Proteome of humanized Saccharomyces cerevisiae carrying the V133F mutant of human histidyl-tRNA synthetase compared with wild-type enzyme

Histidyl-tRNA synthetase (HARS) charges tRNAHis with histidine, and dominant mutations such as V133F cause Charcot-Marie-Tooth type 2W, an inherited peripheral neuropathy. In this humanized baker's yeast model, histidine charging depends on the human enzyme, and the V133F mutant causes mistranslation and slow growth. Whole-cell proteomes of yeast relying on the mutant were compared with yeast relying on wild-type human HARS.

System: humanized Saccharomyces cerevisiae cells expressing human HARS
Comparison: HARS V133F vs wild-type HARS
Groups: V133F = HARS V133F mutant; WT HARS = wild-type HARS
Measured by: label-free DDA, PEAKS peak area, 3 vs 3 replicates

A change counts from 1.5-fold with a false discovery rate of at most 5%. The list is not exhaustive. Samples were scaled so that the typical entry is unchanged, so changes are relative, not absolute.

Of 1362 proteins compared, 3 were higher and 2 lower in “V133F” than in “WT HARS”.

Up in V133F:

| Gene name | Factor | Same direction in |
| --- | --- | --- |
| HIS4 | 3x | 3/3 |
| HIS5 | 2.3x | 3/3 |
| HSP78 | 1.9x | 3/3 |

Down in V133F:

| Gene | Factor | Same direction in |
| --- | --- | --- |
| PGM2 | 2.4x | 3/3 |
| AHP1 | 1.6x | 3/3 |

HIS4 and HIS5, enzymes of the histidine biosynthesis pathway, are higher with the mutant enzyme; these genes are induced by the general amino acid control response when tRNA charging is impaired. Mitochondrial chaperone HSP78 rises while peroxiredoxin AHP1 and phosphoglucomutase PGM2 fall.